**TG 18:1_18:1_19:0**

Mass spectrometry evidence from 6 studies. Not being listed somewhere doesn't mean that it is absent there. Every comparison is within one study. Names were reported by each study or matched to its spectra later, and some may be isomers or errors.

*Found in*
- right ventricle (Ovis aries) [2 studies]
- ear skin (Mus musculus) [1 study]
- heart (Mus musculus) [1 study]
- blood plasma (Rattus norvegicus) [1 study]
- gastrocnemius muscle (Rattus norvegicus) [1 study]
- liver (Rattus norvegicus) [1 study]

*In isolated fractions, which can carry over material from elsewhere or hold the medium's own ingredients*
- heart, mitochondria (Mus musculus) [1 study]
- skeletal muscle, mitochondria (Mus musculus) [1 study]

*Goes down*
- Spade vs wild type at 10 weeks, in ear skin of mice at 10 weeks of age: 5.4× (n=3)